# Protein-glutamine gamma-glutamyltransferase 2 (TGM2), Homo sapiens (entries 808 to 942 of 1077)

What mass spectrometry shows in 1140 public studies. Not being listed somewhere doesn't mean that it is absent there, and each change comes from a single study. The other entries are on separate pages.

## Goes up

• human A549 lung adenocarcinoma cells | dexamethasone (1 µM, 48 h) vs untreated | 2.9x (n=4)
• human A549 lung epithelial cells carrying an ISG15-promoter Renilla reporter (AIR cells) | wild-type IFN-beta 10x vs mock | 2.6x (n=3)
• human A549 lung epithelial cells carrying an ISG15-promoter Renilla reporter (AIR cells) | IFN-beta deltaS13 1x vs mock | 2.2x (n=3)
• human A549 lung epithelial cells carrying an ISG15-promoter Renilla reporter (AIR cells) | IFN-beta deltaS13 10x vs mock | 6.3x (n=3)
• human A549 lung epithelial cells carrying an ISG15-promoter Renilla reporter (AIR cells) | IFN-beta deltaS13 vs wild-type IFN-beta, both at 1x dose | 2x (n=3)
• human A549-ACE2 cells | SARS-CoV-2 infection (24 h) vs mock | 3.8x (n=4)
• human A549-ACE2 cells | SARS-CoV-2 infection (24 h) vs uninfected | 1.3x (n=2)
• primary human alveolar type 2 epithelial cells cultured in decellularized human lung slices (newly synthesized proteins) | TGF-β1 (2 ng/ml, days 7-13) vs untreated, both at day 13 | 3.9x (n=4)
• human stem cell-derived lung alveolar type II epithelial cells | nsp15 H235A EndoU mutant vs wild-type SARS-CoV-2 (72 h) | 2.4x (n=3)
• human stem cell-derived lung alveolar type II epithelial cells | nsp15 K290A EndoU mutant vs wild-type SARS-CoV-2 (72 h) | 3.2x (n=3)
• human acute myeloid leukaemia cells | TGS1 knockdown vs control shRNA | 2.2x (n=3)
• differentiated polarized monolayers of human ARPE-19 cells | LPS (24 h) vs untreated | 1.4x (n=3)
• immortalized fetal human astrocytes (SV40) | interferon-gamma vs untreated | 1.9x (n=3)
• large extracellular vesicles isolated from blood plasma of healthy adults | 7 days storage vs immediate processing, citrate tube | 22x (n=3)
• human BT-549 breast cancer cells vs human MCF-10A breast epithelial cells | BT-549 triple-negative breast cancer cells vs non-tumorigenic MCF-10A cells | 19x (n=9)
• human Caco-2 cells | TNFa-mix vs untreated | 3x (n=6)
• human Caki-1 clear cell renal carcinoma cells | ERRα shRNA knockdown vs control shRNA | 5.4x (n=3)
• human Calu-3 cells | SARS-CoV-2 infection (24 h) vs mock | 2.3x (n=3)
• cerebrospinal fluid from human donors | 0.1% blood spike-in vs no blood | 17x (n=4)
• cerebrospinal fluid from human donors | 1% blood spike-in vs no blood | 40x (n=4)
• colorectal cancer patient-derived organoid cells expanded in culture | interferon gamma (600 ng/ml, 48 h) vs DMSO vehicle control | 8.1x (n=3)
• colorectal carcinoma tissue vs colorectal adenoma tissue | colorectal cancer vs adenoma | 2.2x (n=30)
• human CRL-1620 brain cancer cells | Plasmax vs DMEM culture medium | 2.4x (n=3)
• embryoid bodies differentiated from human hi12 iPSCs vs human hi12 induced pluripotent stem cells | embryoid bodies vs iPSCs | 3.6x (n=3)
• embryoid bodies differentiated from human H9 embryonic stem cells vs human H9 embryonic stem cells | embryoid body differentiation vs undifferentiated stem cells | 2.1x (n=3)
• embryoid bodies differentiated from human HS980 embryonic stem cells vs human HS980 embryonic stem cells | embryoid body differentiation vs undifferentiated stem cells | 2.6x (n=3)
• primary normal human epidermal keratinocytes (NHEK) expanded in culture | UVA irradiation (7 days) vs unirradiated | 2.2x (n=3)
• FACS-sorted erythroid cells from in vitro differentiation of human CD34+ hematopoietic stem and progenitor cells | orthochromatic stage vs polychromatophilic stage | 1.6x (n=4)
• esophageal biopsies from humans | Barrett's esophagus vs normal esophagus | 11x (n=5)
• patient-derived GNS166 glioma stem cells cultured as adherent neural stem cell cultures | 5 µM FRB44 vs untreated | 8.8x (n=4)
• patient-derived GNS166 glioma stem cells cultured as adherent neural stem cell cultures | 5 µM FRB56 vs untreated | 7.5x (n=4)
• human HaCaT keratinocyte cell line | conditioned medium from UVA-irradiated NHEK vs from non-irradiated NHEK | quantified only in senescent medium (n=7)
• human HCT116 colorectal cancer cells | BRG1 knockout after 8 months vs early time point | 3.9x (n=2)
• human HEK293T cells | chronic heat stress 39 °C for 4 days vs 37 °C, Hsp90β knockout | 1.6x (n=3)
• CD34-positive hematopoietic stem cells from mobilized peripheral blood of healthy donors, expanded in vitro | 14 days on 2D polystyrene vs day 0 | 2.3x (n=4)
• human hematopoietic stem cells cultured ex vivo | day 11 vs day 7 of culture | 3.4x (n=4)
• differentiated human HepaRG hepatocyte-like cells | high-dose deoxynivalenol vs DMSO vehicle | 2x (n=4)
• 3D spheroids of primary human hepatocytes | serum-free substitute vs fetal bovine serum at seeding, 1 week culture | 2.1x (n=4)
• 3D spheroids of primary human hepatocytes | serum-free substitute vs fetal bovine serum at seeding, 2 weeks culture | 2x (n=4)
• 3D spheroids of primary human hepatocytes | serum-free substitute vs fetal bovine serum at seeding, 3 weeks culture | 2x (n=4)
• human embryonic stem cell-derived skeletal muscle myotubes (GENEA016 line) differentiated in culture | testosterone, follistatin and myokine cocktail combined vs untreated | 1.6x (n=3)
• human HL-60 cells | ATRA (10 µM, 72 h) vs no ATRA, wild type | quantified only in WT 72 h ATRA (n=2)
• human HT-1080 cells | PSTK knockout vs wild type | 1.8x (n=5)
• human HT-1080 cells | PSTK knockout vs wild type, both treated with BSO | 1.7x (n=5)
• human HT29 colorectal cancer cells | PHD2 and GSTP1 double knockout vs control | 2.1x (n=3)
• human hTERT RPE-1 retinal pigment epithelial cells | ionizing radiation-induced senescence vs proliferating cells | 2.2x (n=4)
• human Huh7.5 hepatoma cells transduced with lentivirus | Zika virus infection vs mock, in empty-vector control cells | 4.3x (n=4)
• human Huh7.5 hepatoma cells transduced with lentivirus | dengue virus 2 infection vs mock, in empty-vector control cells | 5.3x (n=5)
• human imBMEP-A immortalized bone marrow erythroid progenitor cells | day 7 vs day 0 of differentiation | 3x (n=8)
• proliferative early-passage human IMR90 lung fibroblasts | Inflachromene (5 days) vs untreated | 1.9x (n=3)
• H9 human embryonic stem cells differentiating into induced neurons by NGN2 induction | day 1 vs day 0 of neuronal differentiation | 2.4x (n=2)
• H9 human embryonic stem cells differentiating into induced neurons by NGN2 induction | day 2 vs day 0 of neuronal differentiation | 3.1x (n=2)
• H9 human embryonic stem cells differentiating into induced neurons by NGN2 induction | day 4 vs day 0 of neuronal differentiation | 2.2x (n=2)
• H9 human embryonic stem cells differentiating into induced neurons by NGN2 induction | day 6 vs day 0 of neuronal differentiation | 1.7x (n=2); this study has 7 more such comparisons
• human iPSC-derived cardiomyocytes | day 60 vs day 5 of maturation, wild type | 28x (n=3)
• human iPSC-derived cardiomyocytes | day 60 vs day 5 of maturation, cTnC D65A mutant | 23x (n=3)
• human iPSC-derived endothelial cells vs human induced pluripotent stem cells | iPSC-derived endothelial cells (day 21) vs undifferentiated iPSCs | 1300x (n=3)
• human induced pluripotent stem cells differentiated into keratinocytes in culture | day 17 of differentiation vs day 0 | 130x (n=5)
• macrophages differentiated from human induced pluripotent stem cells | IL-4 (48 h) vs untreated | 8.8x (n=3)
• human iPSC-derived macrophages (KOLF2 line) differentiated in culture | LPS (24 h) vs unstimulated | 2.5x (n=3)
• human Ff-I01 iPSCs differentiated into hepatocyte-like cells in 2D culture | day 17 of differentiation vs day 0 iPSCs | 4.5x (n=2)
• human Ff-I01 iPSCs differentiated into hepatocyte-like cells in 2D culture | day 21 of differentiation vs day 0 iPSCs | 22x (n=3)
• human jejunal enteroids derived from adult stem cells | apical-out suspension culture vs Matrigel culture, both in differentiation medium for 6 days | 2.6x (n=4)
• human K029A melanoma cells | chronic BRAF-inhibitor resistant vs parental, both DMSO-treated | 26x (n=3)
• human K029A melanoma cells | pitavastatin plus GGPP vs pitavastatin alone, in BRAF-inhibitor resistant cells | 1.3x (n=3)
• human K562 cells with SNORD127 gene inactivated | PMA vs untreated, in SNORD127-inactivated cells | 1.7x (n=3)
• human K562 cells with SNORD98 gene inactivated | PMA vs untreated, in SNORD98-inactivated cells | 1.5x (n=4)
• human K562 cells with SNORD91A gene inactivated | PMA vs untreated, in SNORD91A-inactivated cells | 2.1x (n=4)
• human imatinib-resistant ImR K562 cells transduced with shRNA | LIN28A shRNA knockdown vs scrambled shRNA | 1.3x (n=3)
• human KGN granulosa tumor cells | 50 µM forskolin (24 h) vs ethanol solvent control | 1.7x (n=3)
• kidney organoids differentiated from human induced pluripotent stem cells | day 34 vs day 22 of differentiation | 2.1x (n=3)
• RIPA-soluble protein fraction of human liver tissue | severe alcohol-related hepatitis vs healthy liver | 2.8x (n=11)
• RIPA-insoluble protein fraction of human liver tissue | severe alcohol-related hepatitis vs healthy liver | 2.1x (n=11)
• airway cells laser-microdissected from human lung tissue sections | fibrotic honeycomb airways vs non-fibrotic control airways | 3.3x (n=6)
• monocyte-derived myeloid cells from healthy human blood donors vs monocytes from healthy human blood donors | M1 macrophages vs monocytes | 140x (n=3)
• monocyte-derived myeloid cells from healthy human blood donors vs monocytes from healthy human blood donors | M2 macrophages vs monocytes | 370x (n=3)
• human macrophages cultured on type I collagen | M2a vs M1 polarization, both in 2D culture | 3.3x (n=2)
• human macrophages cultured on type I collagen | M2a vs M1 polarization, both in 3D collagen gel | 5.2x (n=2)
• human MCF10A cells | TGF-β1 (10 days) vs untreated | 12x (n=2)
• human MDA-MB-231 breast cancer cells | palbociclib (7 days) vs DMSO, in serum-containing medium | 4.7x (n=2)
• human MDA-MB-231 breast cancer cells | palbociclib (7 days) vs DMSO, serum-free medium for the last 24 h | 4.4x (n=3)
• serum-free culture medium of human MDA-MB-231 breast cancer cells | palbociclib (7 days) vs DMSO | 3.2x (n=3)
• human MDA-MB-231 breast cancer cells vs human MCF-10A breast epithelial cells | MDA-MB-231 triple-negative breast cancer cells vs non-tumorigenic MCF-10A cells | 320x (n=9)
• surface proteins of human monocyte-derived macrophages differentiated in culture from CD14+ blood monocytes | interleukin-4 (M2a polarisation) vs M-CSF-only control | 12x (n=2)
• primary human monocyte-derived macrophages differentiated in vitro from blood CD14+ monocytes | M2a (M-CSF, then IL-4 and IL-13) vs M1 (GM-CSF, then LPS and IFN-γ) | 2.9x (n=4)
• monocyte-derived myeloid cells from healthy human blood donors | CAF-induced MDSC vs immature dendritic cells | 2.5x (n=3)
• human NCI-H1944 lung adenocarcinoma cells | IFN-γ (24 h) vs no IFN-γ, both with negative control siRNA | 1.4x (n=3)
• human NCI-H1944 lung adenocarcinoma cells | IFN-γ (48 h) vs no IFN-γ, both with negative control siRNA | 1.5x (n=3)
• human NCI-H1944 lung adenocarcinoma cells | IFN-γ (24 h) vs no IFN-γ, both with PTP4A1 siRNA | 1.4x (n=3)
• human NCI-H1944 lung adenocarcinoma cells | IFN-γ (48 h) vs no IFN-γ, both with PTP4A1 siRNA | 1.4x (n=3)
• human NCI-H1975 lung carcinoma cells | TGF-beta (24 h) vs unstimulated | 2.5x (n=3)
• human OE33 oesophageal adenocarcinoma cells | radioresistant OE33R vs parental radiosensitive OE33P | 3.9x (n=4)
• human PANC-1 pancreatic cancer cells | RMC-7977 (168 h) vs DMSO | 1.9x (n=3)
• formalin-fixed paraffin-embedded pancreas tissue from people | acinar cell carcinoma vs normal | 2.5x (n=9)
• formalin-fixed paraffin-embedded pancreas tissue from people | pancreatic ductal adenocarcinoma vs normal | 9.4x (n=9)
• conditioned medium of human pancreatic stellate cells | SHP099 vs DMSO | 2.1x (n=3)
• human PC-3 prostate cancer cells | long-term zinc treatment vs untreated | 1.7x (n=3)
• human PC3 prostate cancer cells vs human RWPE-1 benign prostate epithelial cells | PC3 prostate cancer cells vs benign RWPE-1 cells, both in MEM | 1.6x (n=3)
• human RD-ES Ewing sarcoma cells with doxycycline-inducible EWSR1-FLI1 shRNA | doxycycline-induced EWSR1-FLI1 knockdown vs untreated | 2.4x (n=3)
• human erythrocytes isolated from peripheral blood vs human circulating reticulocytes isolated from peripheral blood | erythrocytes vs circulating reticulocytes | 1.8x (n=4)
• human ReNcell neural stem cells differentiated into neurons | day 3 vs day 0 of neuronal induction, 2D culture | 2.5x (n=2)
• human ReNcell neural stem cells differentiated into neurons | day 8 vs day 0 of neuronal induction, 2D culture | 2.4x (n=2)
• human ReNcell neural stem cells differentiated into neurons | day 18 vs day 0 of neuronal induction, 2D culture | 2.8x (n=2)
• human ReNcell neural stem cells differentiated into neurons | day 3 vs day 0 of neuronal induction, 3D culture | 3.7x (n=2); this study has 2 more such comparisons
• human induced pluripotent stem cell-derived retinal pigment epithelium monolayers | 12 h after enzymatic dissociation vs undissociated monolayer | 1.7x (n=3)
• human induced pluripotent stem cell-derived retinal pigment epithelium monolayers | 48 h after enzymatic dissociation vs undissociated monolayer | 2.3x (n=3)
• human RPE1 cells arrested in G1 with palbociclib | palbociclib 6 days vs 2 days | 1.8x (n=3)
• human RPE1 cells arrested in G1 with palbociclib | palbociclib alone (enlarged) vs palbociclib plus Torin1 for 6 days | 1.8x (n=3)
• in vitro differentiated human SGBS adipocytes | rosiglitazone vs DMSO (8 days) | 1.6x (n=3)
• in vitro differentiated human SGBS adipocytes | 10 µM TBBPS vs DMSO (8 days) | 1.6x (n=4)
• in vitro differentiated human SGBS adipocytes | 10 µM TCBPS vs DMSO (8 days) | 1.5x (n=4)
• human SH-SY5Y neuroblastoma cells | retinoic acid (7 days) vs vehicle | quantified only in RA 7 d (n=3)
• human SH-SY5Y neuroblastoma cells | differentiated vs undifferentiated, wild type | 16x (n=3)
• human SH-SY5Y neuroblastoma cells | heterozygous USP7 knockout vs wild type, differentiated | 1.5x (n=3)
• human SH-SY5Y neuroblastoma cells | retinoic acid in 10% FBS for 6 days vs undifferentiated | 5.6x (n=3)
• human SH-SY5Y neuroblastoma cells | retinoic acid then retinoic acid plus TPA in 10% FBS for 6 days vs undifferentiated | 6.1x (n=3)
• human SH-SY5Y neuroblastoma cells | retinoic acid in 3% FBS for 6 days vs undifferentiated | 3x (n=3)
• human SH-SY5Y neuroblastoma cells | retinoic acid then retinoic acid plus TPA in 3% FBS for 6 days vs undifferentiated | 3.5x (n=3)
• human SH-SY5Y neuroblastoma cells | differentiation for 10 days vs undifferentiated, wild type | 5.2x (n=3)
• full-thickness skin biopsies from leg wounds of healthy older adults | 2 days after wounding vs 1 day after wounding | 3x (n=14)
• full-thickness skin biopsies from leg wounds of healthy older adults | 7 days after wounding vs 1 day after wounding | 1.9x (n=14)
• sputum of adults and adolescents | primary ciliary dyskinesia vs cystic fibrosis before therapy | 5.8x (n=29)
• sputum of people with cystic fibrosis | ELX/TEZ/IVA treatment vs baseline before treatment | 1.6x (n=23)
• human SUM159 breast cancer cells | MZ1-resistant vs parental | 1.9x (n=4)
• human SW1222 colorectal cancer cells | hypoxia vs normoxia, both at pH 7.4 | 1.8x (n=3)
• human SW1222 colorectal cancer cells | hypoxia vs normoxia, both at pH 6.4 | 3.3x (n=3)
• human SW1222 colorectal cancer cells | acidic pH 6.4 vs pH 7.4, both in hypoxia | 2.3x (n=3)
• human SW620 colorectal adenocarcinoma cells expressing HLA-A*03:01 | chemotherapy vs DMSO | 1.9x (n=3)
• laser-microdissected grey matter of temporal cortex from human post-mortem brain | semantic dementia vs non-demented controls | 2x (n=22)
• PMA-differentiated human THP-1 macrophages | M2-like polarization (IL-4 + IL-13) vs M0 macrophages | 9.1x (n=3)
• human VCaP prostate cancer cells after 2 days in hormone-deprived medium | 1 nM R1881 for 28 h vs DMSO | 2.1x (n=3)
• human WI-38 fibroblast cells | aging vs control | 2.9x
• human WPMY-1 prostate stromal cells | miR-141 overexpression vs scrambled control | 1.5x (n=3)

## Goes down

• extracellular vesicles from culture supernatant of human 786-O luciferase-expressing renal cell carcinoma cells | bone metastatic 786-O BM vs parental 786-O luc | 4.9x (n=3)
• human A1847 ovarian cancer cells | dBET6-resistant vs parental | 3.5x (n=4)